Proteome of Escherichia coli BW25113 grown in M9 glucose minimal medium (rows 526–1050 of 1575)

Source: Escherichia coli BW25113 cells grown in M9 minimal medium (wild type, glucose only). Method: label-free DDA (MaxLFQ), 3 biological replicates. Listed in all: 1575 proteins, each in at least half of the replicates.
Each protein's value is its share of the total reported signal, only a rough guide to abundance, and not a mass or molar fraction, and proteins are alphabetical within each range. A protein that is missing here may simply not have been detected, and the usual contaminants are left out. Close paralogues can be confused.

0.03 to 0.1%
gene name	protein
glyQ	Glycine--tRNA ligase alpha subunit
panD	Aspartate 1-decarboxylase
yccJ	Uncharacterized protein YccJ

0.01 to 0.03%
symbol	description
acnA	Aconitate hydratase A
acrB	Multidrug efflux pump subunit AcrB
acs	Acetyl-coenzyme A synthetase
acuI	Probable acrylyl-CoA reductase AcuI
allR	HTH-type transcriptional repressor AllR
amn	AMP nucleosidase
ansA	L-asparaginase 1
argP	HTH-type transcriptional regulator ArgP
argS	Arginine--tRNA ligase
aroB	3-dehydroquinate synthase
aroC	Chorismate synthase
aroD	3-dehydroquinate dehydratase
aroH	Phospho-2-dehydro-3-deoxyheptonate aldolase, Trp-sensitive
aroL	Shikimate kinase 2
artP	Arginine transport ATP-binding protein ArtP
avtA	Valine--pyruvate aminotransferase
bamB	Outer membrane protein assembly factor BamB
bamD	Outer membrane protein assembly factor BamD
betB	Betaine aldehyde dehydrogenase
bfr	Bacterioferritin
bglA	6-phospho-beta-glucosidase BglA
bioA	Adenosylmethionine-8-amino-7-oxononanoate aminotransferase
bioD1	ATP-dependent dethiobiotin synthetase BioD 1
bolA	DNA-binding transcriptional regulator BolA
btuB	Vitamin B12 transporter BtuB
cfa	Cyclopropane-fatty-acyl-phospholipid synthase
chrR	Quinone reductase
clpA	ATP-dependent Clp protease ATP-binding subunit ClpA
cmk	Cytidylate kinase
coaD	Phosphopantetheine adenylyltransferase
cobB	NAD-dependent protein deacylase
corA	Magnesium transport protein CorA
cspA	Cold shock protein CspA
cueO	Multicopper oxidase CueO
curA	NADPH-dependent curcumin reductase
cusA	Cation efflux system protein CusA
cusB	Cation efflux system protein CusB
cusC	Cation efflux system protein CusC
cusS	Sensor histidine kinase CusS
cycA	D-serine/D-alanine/glycine transporter
cydA	Cytochrome bd-I ubiquinol oxidase subunit 1
cysB	HTH-type transcriptional regulator CysB
cysC	Adenylyl-sulfate kinase
cysE	Serine acetyltransferase
cysQ	3'(2'),5'-bisphosphate nucleotidase CysQ
cysS	Cysteine--tRNA ligase
damX	Cell division protein DamX
darP	Dual-action ribosomal maturation protein DarP
dcd	dCTP deaminase
dcp	Dipeptidyl carboxypeptidase
dcrB	Inner membrane lipoprotein DcrB
dcyD	D-cysteine desulfhydrase
ddlB	D-alanine--D-alanine ligase B
deaD	ATP-dependent RNA helicase DeaD
def	Peptide deformylase
degQ	Periplasmic pH-dependent serine endoprotease DegQ
der	GTPase Der
dhaL	PEP-dependent dihydroxyacetone kinase, ADP-binding subunit DhaL
dhaM	PEP-dependent dihydroxyacetone kinase, phosphoryl donor subunit DhaM
dkgA	Methylglyoxal reductase DkgA
dld	Quinone-dependent D-lactate dehydrogenase
dnaN	Beta sliding clamp
DNQ45_12795	Alcohol dehydrogenase YqhD
dolP	Outer membrane lipoprotein DolP
dppD	Dipeptide transport ATP-binding protein DppD
dusA	tRNA-dihydrouridine(20/20a) synthase
dut	Deoxyuridine 5'-triphosphate nucleotidohydrolase
dxs	1-deoxy-D-xylulose-5-phosphate synthase
ECD227_4024	Putative inner membrane protein
ECP_4445	30S ribosomal protein S6
efeO	Iron uptake system component EfeO
EIMP300_81130	UDP-N-acetylmuramoyl-L-alanyl-D-glutamate--2,6-diaminopimelate ligase
elbB	Glyoxalase ElbB
emtA	Endo-type membrane-bound lytic murein transglycosylase A
engB	Probable GTP-binding protein EngB
entA	2,3-dihydro-2,3-dihydroxybenzoate dehydrogenase
entB	Enterobactin synthase component B
entC	Isochorismate synthase EntC
entE	Enterobactin synthase component E
entF	Enterobactin synthase component F
era	GTPase Era
exbB	Biopolymer transport protein ExbB
exbD	Biopolymer transport protein ExbD
fadL	Long-chain fatty acid transport protein
fbp	Fructose-1,6-bisphosphatase class 1
fepA	Ferrienterobactin receptor
fiu	Catecholate siderophore receptor Fiu
fkpB	FKBP-type 16 kDa peptidyl-prolyl cis-trans isomerase
fmt	Methionyl-tRNA formyltransferase
folC	Dihydrofolate synthase/folylpolyglutamate synthase
folD	Bifunctional protein FolD
fre	NAD(P)H-flavin reductase
ftsA	Cell division protein FtsA
ftsE	Cell division ATP-binding protein FtsE
ftsY	Signal recognition particle receptor FtsY
fumC	Fumarate hydratase class II
gabT	4-aminobutyrate aminotransferase GabT
galE	UDP-glucose 4-epimerase
galK	Galactokinase
galM	Aldose 1-epimerase
gcd	Quinoprotein glucose dehydrogenase
gcvH	Glycine cleavage system H protein
gcvP	Glycine dehydrogenase (decarboxylating)
gcvR	Glycine cleavage system transcriptional repressor
gcvT	Aminomethyltransferase
ghrA	Glyoxylate/hydroxypyruvate reductase A
ghxP	Guanine/hypoxanthine permease GhxP
glf	UDP-galactopyranose mutase
glgA	Glycogen synthase
glgB	1,4-alpha-glucan branching enzyme GlgB
glgC	Glucose-1-phosphate adenylyltransferase
glgP	Glycogen phosphorylase
glk	Glucokinase
glmU	Bifunctional protein GlmU
glnQ	Glutamine transport ATP-binding protein GlnQ
gloC	Hydroxyacylglutathione hydrolase GloC
glsA2	Glutaminase 2
gmhB	D-glycero-beta-D-manno-heptose-1,7-bisphosphate 7-phosphatase
gmk	Guanylate kinase
gnsB	Protein GnsB
gor	Glutathione reductase
gph	Phosphoglycolate phosphatase
gpsA	Glycerol-3-phosphate dehydrogenase [NAD(P)+]
grcA	Autonomous glycyl radical cofactor
gshA	Glutamate--cysteine ligase
gshB	Glutathione synthetase
gsiB	Glutathione-binding protein GsiB
gss	Bifunctional glutathionylspermidine synthetase/amidase
gstA	Glutathione S-transferase GstA
guaC	GMP reductase
hchA	Protein/nucleic acid deglycase 1
hcxA	Hydroxycarboxylate dehydrogenase A
hdeB	Acid stress chaperone HdeB
hemB	Delta-aminolevulinic acid dehydratase
hemC	Porphobilinogen deaminase
hemX	Protein HemX
hemY	Protein HemY
hflK	Modulator of FtsH protease HflK
hflX	GTPase HflX
hha	Hemolysin expression-modulating protein Hha
hisA	1-(5-phosphoribosyl)-5-[(5-phosphoribosylamino)methylideneamino] imidazole-4-carboxamide isomerase
hldE	Bifunctional protein HldE
hmp	Flavohemoprotein
hpt	Hypoxanthine phosphoribosyltransferase
hscA	Chaperone protein HscA
hscB	Co-chaperone protein HscB
hslU	ATP-dependent protease ATPase subunit HslU
hslV	ATP-dependent protease subunit HslV
htpX	Protease HtpX
hxpB	Hexitol phosphatase B
ibaG	Acid stress protein IbaG
ilvD	Dihydroxy-acid dehydratase
ilvH	Acetolactate synthase isozyme 3 small subunit
iraP	Anti-adapter protein IraP
iscX	Protein IscX
ispB	Octaprenyl diphosphate synthase
ispF	2-C-methyl-D-erythritol 2,4-cyclodiphosphate synthase
ispG	4-hydroxy-3-methylbut-2-en-1-yl diphosphate synthase (flavodoxin)
ivy	Inhibitor of vertebrate lysozyme
kdgR	HTH-type transcriptional regulator KdgR
kdsB	3-deoxy-manno-octulosonate cytidylyltransferase
kdsC	3-deoxy-D-manno-octulosonate 8-phosphate phosphatase KdsC
kdsD	Arabinose 5-phosphate isomerase KdsD
ldhA	D-lactate dehydrogenase
lexA	LexA repressor
ligA	DNA ligase
lipA	Lipoyl synthase
livG	High-affinity branched-chain amino acid transport ATP-binding protein LivG
lldD	L-lactate dehydrogenase
loiP	Metalloprotease LoiP
lolA	Outer-membrane lipoprotein carrier protein
lolD	Lipoprotein-releasing system ATP-binding protein LolD
lpoA	Penicillin-binding protein activator LpoA
lpoB	Penicillin-binding protein activator LpoB
lptA	Lipopolysaccharide export system protein LptA
lptB	Lipopolysaccharide export system ATP-binding protein LptB
lptD	LPS-assembly protein LptD
lptE	LPS-assembly lipoprotein LptE
lpxA	Acyl-[acyl-carrier-protein]--UDP-N-acetylglucosamine O-acyltransferase
lpxC	UDP-3-O-acyl-N-acetylglucosamine deacetylase
ltaE	Low specificity L-threonine aldolase
lysA	Diaminopimelate decarboxylase
lysP	Lysine-specific permease LysP
maeA	NAD-dependent malic enzyme
maeB	NADP-dependent malic enzyme
malE	Maltose/maltodextrin-binding periplasmic protein
malP	Maltodextrin phosphorylase
manA	Mannose-6-phosphate isomerase
manZ	PTS system mannose-specific EIID component
mdaB	NADPH:quinone oxidoreductase MdaB
mdoH	Glucans biosynthesis glucosyltransferase H
menB	1,4-dihydroxy-2-naphthoyl-CoA synthase
metI	D-methionine transport system permease protein MetI
metJ	Met repressor
metR	HTH-type transcriptional regulator MetR
mfd	Transcription-repair-coupling factor
mglB	D-galactose/methyl-galactoside binding periplasmic protein MglB
mgsA	Methylglyoxal synthase
miaB	tRNA-2-methylthio-N(6)-dimethylallyladenosine synthase
mioC	Protein MioC
mlaA	Intermembrane phospholipid transport system lipoprotein MlaA
mlaB	Intermembrane phospholipid transport system binding protein MlaB
mlaD	Intermembrane phospholipid transport system binding protein MlaD
mltA	Membrane-bound lytic murein transglycosylase A
mmuM	Homocysteine S-methyltransferase
mnmA	tRNA-specific 2-thiouridylase MnmA
moaC	Cyclic pyranopterin monophosphate synthase
moaD	Molybdopterin synthase sulfur carrier subunit
moaE	Molybdopterin synthase catalytic subunit
modF	ABC transporter ATP-binding protein ModF
moeA	Molybdopterin molybdenumtransferase
mpl	UDP-N-acetylmuramate--L-alanyl-gamma-D-glutamyl-meso-2,6-diaminoheptandioate ligase
mprA	Transcriptional repressor MprA
mqo	Malate:quinone oxidoreductase
mrcB	Penicillin-binding protein 1B
msbA	ATP-dependent lipid A-core flippase
msrA	Peptide methionine sulfoxide reductase MsrA
msrB	Peptide methionine sulfoxide reductase MsrB
msrC	Free methionine-R-sulfoxide reductase
msyB	Acidic protein MsyB
mtlA	PTS system mannitol-specific EIICBA component
mtlD	Mannitol-1-phosphate 5-dehydrogenase
mug	G/U mismatch-specific DNA glycosylase
mukB	Chromosome partition protein MukB
mukE	Chromosome partition protein MukE
murB	UDP-N-acetylenolpyruvoylglucosamine reductase
murD	UDP-N-acetylmuramoylalanine--D-glutamate ligase
murE	UDP-N-acetylmuramoyl-L-alanyl-D-glutamate--2,6-diaminopimelate ligase
mutY	Adenine DNA glycosylase
nadB	L-aspartate oxidase
nagB	Glucosamine-6-phosphate deaminase
nagD	Ribonucleotide monophosphatase NagD
narL	Nitrate/nitrite response regulator protein NarL
nrdB	Ribonucleoside-diphosphate reductase 1 subunit beta
nuoA	NADH-quinone oxidoreductase subunit A
nuoB	NADH-quinone oxidoreductase subunit B
nuoE	NADH-quinone oxidoreductase subunit E
nuoI	NADH-quinone oxidoreductase subunit I
obgE	GTPase ObgE/CgtA
orn	Oligoribonuclease
otsA	Trehalose-6-phosphate synthase
oxyR	DNA-binding transcriptional dual regulator OxyR
panC	Pantothenate synthetase
parC	DNA topoisomerase 4 subunit A
pckA	Phosphoenolpyruvate carboxykinase (ATP)
pdxH	Pyridoxine/pyridoxamine 5'-phosphate oxidase
pdxI	Pyridoxine 4-dehydrogenase
pdxJ	Pyridoxine 5'-phosphate synthase
pepP	Xaa-Pro aminopeptidase
pflA	Pyruvate formate-lyase 1-activating enzyme
pliG	Inhibitor of g-type lysozyme
plsB	Glycerol-3-phosphate acyltransferase
pmbA	Metalloprotease PmbA
pncB	Nicotinate phosphoribosyltransferase
polA	DNA polymerase I
potA	Spermidine/putrescine import ATP-binding protein PotA
poxB	Pyruvate dehydrogenase [ubiquinone]
ppiC	Peptidyl-prolyl cis-trans isomerase C
ppx	Exopolyphosphatase
prc	Tail-specific protease
prlC	Oligopeptidase A
prmB	Ribosomal protein uL3 glutamine methyltransferase
proB	Glutamate 5-kinase
proC	Pyrroline-5-carboxylate reductase
proP	Proline/betaine transporter
proV	Glycine betaine/proline betaine transport system ATP-binding protein ProV
proW	Glycine betaine/proline betaine transport system permease protein ProW
proXp-y	Multifunctional Ser/Thr-tRNA deacylase ProXp-y
psd	Phosphatidylserine decarboxylase proenzyme
pspA	Phage shock protein A
pssA	CDP-diacylglycerol--serine O-phosphatidyltransferase PssA
pstS	Phosphate-binding protein PstS
pth	Peptidyl-tRNA hydrolase
ptsN	Nitrogen regulatory protein
purK	N5-carboxyaminoimidazole ribonucleotide synthase
purN	Phosphoribosylglycinamide formyltransferase
putP	Sodium/proline symporter
puuC	NADP/NAD-dependent aldehyde dehydrogenase PuuC
pyrF	Orotidine 5'-phosphate decarboxylase
qorA	Quinone oxidoreductase 1
rapA	RNA polymerase-associated protein RapA
rapZ	RNase adapter protein RapZ
rcnB	Nickel/cobalt homeostasis protein RcnB
rcsB	Transcriptional regulatory protein RcsB
rcsF	Outer membrane lipoprotein RcsF
rdgB	dITP/XTP pyrophosphatase
rdgC	Recombination-associated protein RdgC
relA	GTP pyrophosphokinase
rfbA	Glucose-1-phosphate thymidylyltransferase 1
rfbB	dTDP-glucose 4,6-dehydratase 1
rfbD	dTDP-4-dehydrorhamnose reductase
rhlB	ATP-dependent RNA helicase RhlB
ribC	Riboflavin synthase
rimM	Ribosome maturation factor RimM
rimO	Ribosomal protein uS12 methylthiotransferase RimO
rlmL	Ribosomal RNA large subunit methyltransferase K/L
rlmN	Dual-specificity RNA methyltransferase RlmN
rlpA	Endolytic peptidoglycan transglycosylase RlpA
rluB	Ribosomal large subunit pseudouridine synthase B
rnc	Ribonuclease 3
rne	Ribonuclease E
rnr	Ribonuclease R
rob	Right origin-binding protein
rodZ	Cytoskeleton protein RodZ
rof	Protein rof
roxA	Ribosomal protein uL16 3-hydroxylase
rpoD	RNA polymerase sigma factor RpoD
rsfS	Ribosomal silencing factor RsfS
rsgA	Small ribosomal subunit biogenesis GTPase RsgA
rsmC	Ribosomal RNA small subunit methyltransferase C
rsmF	Ribosomal RNA small subunit methyltransferase F
rsmH	Ribosomal RNA small subunit methyltransferase H
rsuA	Ribosomal small subunit pseudouridine synthase A
sbp	Sulfate-binding protein
secA	Protein translocase subunit SecA
secF	Protein translocase subunit SecF
secY	Protein translocase subunit SecY
selB	Selenocysteine-specific elongation factor
selD	Selenide, water dikinase
seqA	Negative modulator of initiation of replication
slyA	Transcriptional regulator SlyA
sohB	Probable protease SohB
solA	N-methyl-L-tryptophan oxidase
speE	Polyamine aminopropyltransferase
srmB	ATP-dependent RNA helicase SrmB
sseA	3-mercaptopyruvate sulfurtransferase
sspB	Stringent starvation protein B
sstT	Serine/threonine transporter SstT
sthA	Soluble pyridine nucleotide transhydrogenase
sufA	Iron-sulfur cluster assembly protein SufA
sufB	Iron-sulfur cluster assembly protein SufB
sufC	Probable ATP-dependent transporter SufC
sufD	Iron-sulfur cluster assembly protein SufD
sufS	Cysteine desulfurase
suhB	Nus factor SuhB
tamA	Translocation and assembly module subunit TamA
tas	Protein tas
tatB	Sec-independent protein translocase protein TatB
tcyL	L-cystine transport system permease protein TcyL
tehB	Tellurite methyltransferase
tetR	TetR
tgt	Queuine tRNA-ribosyltransferase
thiI	tRNA sulfurtransferase
thrS	Threonine--tRNA ligase
thyA	Thymidylate synthase
tldD	Metalloprotease TldD
tolQ	Tol-Pal system protein TolQ
tonB	Protein TonB
topA	DNA topoisomerase 1
trhP	tRNA hydroxylation protein P
trmA	tRNA/tmRNA (uracil-C(5))-methyltransferase
trmB	tRNA (guanine-N(7)-)-methyltransferase
trmJ	tRNA (cytidine/uridine-2'-O-)-methyltransferase TrmJ
truD	tRNA pseudouridine synthase D
tsaC	Threonylcarbamoyl-AMP synthase
tsaE	tRNA threonylcarbamoyladenosine biosynthesis protein TsaE
ttcA	tRNA-cytidine(32) 2-sulfurtransferase
tyrA	T-protein
ubiD	3-octaprenyl-4-hydroxybenzoate carboxy-lyase
ubiE	Ubiquinone/menaquinone biosynthesis C-methyltransferase UbiE
ubiG	Ubiquinone biosynthesis O-methyltransferase
ubiH	2-octaprenyl-6-methoxyphenol hydroxylase
usg	USG-1 protein
ushA	Protein UshA
uvrA	UvrABC system protein A
wbbI	Beta-1,6-galactofuranosyltransferase WbbI
xseB	Exodeoxyribonuclease 7 small subunit
xthA	Exodeoxyribonuclease III
yaeH	UPF0325 protein YaeH
yaeP	UPF0253 protein YaeP
yagU	Inner membrane protein YagU
yajL	Protein/nucleic acid deglycase 3
yajO	1-deoxyxylulose-5-phosphate synthase YajO
ybaB	Nucleoid-associated protein YbaB
ybcJ	Putative RNA-binding protein YbcJ
ybdL	Methionine aminotransferase
ybeL	Uncharacterized protein YbeL
ybfF	Esterase YbfF
ybhB	UPF0098 protein YbhB
ybhC	Putative acyl-CoA thioester hydrolase YbhC
ybiB	Uncharacterized protein YbiB
ybiT	Probable ATP-binding protein YbiT
ybiV	Sugar phosphatase YbiV
ycaO	Ribosomal protein S12 methylthiotransferase accessory factor YcaO
ycaR	UPF0434 protein YcaR
ycbX	Uncharacterized protein YcbX
ycdX	Probable phosphatase YcdX
yceD	Large ribosomal RNA subunit accumulation protein YceD
yceH	UPF0502 protein YceH
yceI	Protein YceI
ycfH	Uncharacterized metal-dependent hydrolase YcfH
ycfP	UPF0227 protein YcfP
ycgL	Protein YcgL
ychN	Protein YchN
yciE	Protein YciE
yciI	Protein YciI
yciK	Uncharacterized oxidoreductase YciK
yciO	Uncharacterized protein YciO
ydcF	Protein YdcF
ydcL	Uncharacterized lipoprotein YdcL
ydhF	Oxidoreductase YdhF
ydhR	Putative monooxygenase YdhR
ydiH	Uncharacterized protein YdiH
ydiJ	D-2-hydroxyglutarate dehydrogenase
yeaG	Serine/threonine kinase YeaG
yebC	Probable transcriptional regulatory protein YebC
yebV	Uncharacterized protein YebV
yebY	Uncharacterized protein YebY
yecA	Uncharacterized protein YecA
yecJ	Uncharacterized protein YecJ
yedD	Uncharacterized lipoprotein YedD
yedF	Putative sulfur carrier protein YedF
yeeN	Probable transcriptional regulatory protein YeeN
yeeZ	Protein YeeZ
yegP	UPF0339 protein YegP
yehZ	Glycine betaine-binding protein YehZ
yejK	Nucleoid-associated protein YejK
yfcD	Uncharacterized Nudix hydrolase YfcD
yfcE	Phosphodiesterase YfcE
yfdH	Prophage bactoprenol glucosyl transferase homolog
yfdI	Uncharacterized protein YfdI
yfeX	Dye-decolorizing peroxidase YfeX
ygdI	Uncharacterized lipoprotein YgdI
ygfB	UPF0149 protein YgfB
yghU	Disulfide-bond oxidoreductase YghU
ygiC	Putative acid--amine ligase YgiC
ygiF	Inorganic triphosphatase
ygiM	Uncharacterized protein YgiM
ygiW	Protein YgiW
yhbS	Uncharacterized N-acetyltransferase YhbS
yheO	Uncharacterized protein YheO
yhgF	Protein YhgF
yhjE	Inner membrane metabolite transport protein YhjE
yhjJ	Protein YhjJ
yibF	Uncharacterized GST-like protein YibF
yibL	Uncharacterized protein YibL
yibT	Uncharacterized protein YibT
yicC	Endoribonuclease YicC
yidA	Sugar phosphatase YidA
yigB	5-amino-6-(5-phospho-D-ribitylamino)uracil phosphatase YigB
yihD	Protein YihD
yjbR	Uncharacterized protein YjbR
yjdC	HTH-type transcriptional regulator YjdC
ynhG	Probable L,D-transpeptidase YnhG
yqgE	UPF0301 protein YqgE
yqjH	NADPH-dependent ferric-chelate reductase
yrdA	Protein YrdA
ysgA	Putative carboxymethylenebutenolidase
ytfP	Gamma-glutamylcyclotransferase family protein YtfP
zapA	Cell division protein ZapA
zapD	Cell division protein ZapD
zipA	Cell division protein ZipA
znuA	High-affinity zinc uptake system protein ZnuA

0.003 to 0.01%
symbol	name
aroE	Shikimate dehydrogenase (NADP(+))
baeR	Transcriptional regulatory protein BaeR
creA	Protein CreA
csdE	Sulfur acceptor protein CsdE
cspD	Cold shock-like protein CspD
cusR	Transcriptional regulatory protein CusR
dhaK	PEP-dependent dihydroxyacetone kinase, dihydroxyacetone-binding subunit DhaK
folP	Dihydropteroate synthase
frsA	Esterase FrsA
glnG	DNA-binding transcriptional regulator NtrC
glnL	Sensory histidine kinase/phosphatase NtrB
glnP	Glutamine transport system permease protein GlnP
hsdM	Type I restriction enzyme EcoKI methylase subunit
hxpA	Hexitol phosphatase A
ilvA	L-threonine dehydratase biosynthetic IlvA
livF	High-affinity branched-chain amino acid transport ATP-binding protein LivF
lptG	Lipopolysaccharide export system permease protein LptG
menI	1,4-dihydroxy-2-naphthoyl-CoA hydrolase
mgtA	Magnesium-transporting ATPase, P-type 1
mnmG	tRNA uridine 5-carboxymethylaminomethyl modification enzyme MnmG
murC	UDP-N-acetylmuramate--L-alanine ligase
nadA	Quinolinate synthase
nadC	Nicotinate-nucleotide pyrophosphorylase [carboxylating]
nfo	Endonuclease 4
nudE	ADP compounds hydrolase NudE
pcnB	Poly(A) polymerase I
ppnN	Pyrimidine/purine nucleotide 5'-monophosphate nucleosidase
prmA	Ribosomal protein L11 methyltransferase
rcsD	Phosphotransferase RcsD
rfbC	dTDP-4-dehydrorhamnose 3,5-epimerase
ribB	3,4-dihydroxy-2-butanone 4-phosphate synthase
rimP	Ribosome maturation factor RimP
rlmI	Ribosomal RNA large subunit methyltransferase I
rna	Ribonuclease I
rng	Ribonuclease G
rseB	Sigma-E factor regulatory protein RseB
rsmA	Ribosomal RNA small subunit methyltransferase A
sad	Succinate semialdehyde dehydrogenase [NAD(P)+] Sad
shiA	Shikimate transporter
tcyN	L-cystine transport system ATP-binding protein TcyN
tesB	Acyl-CoA thioesterase 2
tolA	Tol-Pal system protein TolA
tsaD	tRNA N6-adenosine threonylcarbamoyltransferase
ubiF	3-demethoxyubiquinol 3-hydroxylase
ugpB	sn-glycerol-3-phosphate-binding periplasmic protein UgpB
uspG	Universal stress protein UP12
uup	ATP-binding protein Uup
uvrB	UvrABC system protein B
uvrY	Response regulator UvrY
uxuA	Mannonate dehydratase
wecE	dTDP-4-amino-4,6-dideoxygalactose transaminase
xseA	Exodeoxyribonuclease 7 large subunit
yaaA	DNA-binding and peroxide stress resistance protein YaaA
yaiA	Uncharacterized protein YaiA
ybhA	Pyridoxal phosphate phosphatase YbhA
yceB	Uncharacterized lipoprotein YceB
yciN	Protein YciN
yedE	Probable transporter YedE
yejL	UPF0352 protein YejL
yfcF	Glutathione S-transferase YfcF
yggL	Uncharacterized protein YggL
ygiB	UPF0441 protein YgiB
ygiN	Probable quinol monooxygenase YgiN
yhhX	Uncharacterized oxidoreductase YhhX
yihI	Der GTPase-activating protein YihI
yjaG	Uncharacterized protein YjaG
yjiA	Zinc chaperone YjiA
yniA	Probable ketoamine kinase YniA
yqfB	N(4)-acetylcytidine amidohydrolase